Rattus norvegicus Fam135a, Family with sequence similarity 135, member A

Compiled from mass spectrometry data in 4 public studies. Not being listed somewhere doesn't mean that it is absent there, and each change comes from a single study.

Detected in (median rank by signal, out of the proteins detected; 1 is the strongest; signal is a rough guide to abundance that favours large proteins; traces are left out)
- INS-1E cells | rank 1900 of 10000 (1 study)
- INS-1 cells | rank 2100 of 5000 (1 study)
- cultured neuronal cells | rank 4200 of 6300 (1 study)

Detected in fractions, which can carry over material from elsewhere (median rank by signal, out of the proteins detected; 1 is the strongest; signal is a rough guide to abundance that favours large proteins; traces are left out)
- INS-1E cells, cytoplasm | rank 970 of 6800 (1 study)

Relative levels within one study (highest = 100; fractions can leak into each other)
- fractions of INS-1E cells: cytoplasm 100, whole 36, nucleus 6, membranes 3

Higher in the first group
- hippocampus of 8.5-month-old male rats; NHE6 knockout vs wild type: 1.5x (n=7)

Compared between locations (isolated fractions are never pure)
- Rattus norvegicus INS-1E cells; cytoplasm vs total lysate: 2.2x higher (n=3)
- Rattus norvegicus INS-1E cells; membrane fraction vs total lysate: 13x lower (n=3)
- Rattus norvegicus INS-1E cells; nucleus vs total lysate: 6.4x lower (n=3)